## CLDN15 – Claudin in Sus scrofa

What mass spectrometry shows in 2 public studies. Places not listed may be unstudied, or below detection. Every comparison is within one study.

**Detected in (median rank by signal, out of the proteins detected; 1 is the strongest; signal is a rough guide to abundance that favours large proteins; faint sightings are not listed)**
liver [#2400 of 5600 (1 study)]
ileum [#2200 of 3300 (1 study)]

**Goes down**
born to hyperglycemic mothers vs born to normoglycemic mothers [liver of 3-day-old wild-type piglets]: 2x (n=9)